Title: BMP 36:1

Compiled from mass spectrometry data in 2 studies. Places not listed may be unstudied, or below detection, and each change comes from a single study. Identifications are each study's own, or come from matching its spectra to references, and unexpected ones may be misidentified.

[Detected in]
- BT-549 cells (Homo sapiens) [1 study]
- entorhinal cortex (Mus musculus) [1 study]
- primary visual cortex (Mus musculus) [1 study]
- cortical neurons (Mus musculus) [1 study]

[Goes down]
- ACSL1 siRNA vs non-targeting siRNA, both with vehicle — human BT-549 breast cancer cells — 3.8× (n=3)